**PBANKA_1113000 (purine nucleoside phosphorylase, putative) in Plasmodium berghei**

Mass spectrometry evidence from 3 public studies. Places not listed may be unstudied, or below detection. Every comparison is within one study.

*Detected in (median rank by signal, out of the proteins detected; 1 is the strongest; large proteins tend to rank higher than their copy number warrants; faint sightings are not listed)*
- zygotes [rank 13 of 1200 (1 study)]
- salivary gland (Anopheles gambiae with Plasmodium berghei) [rank 1000 of 3000 (1 study)]
- schizonts [rank 810 of 1800 (1 study)]

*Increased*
- Plasmodium berghei infection vs uninfected — salivary glands of adult female Anopheles gambiae mosquitoes — quantified only in P. berghei infected (n=3)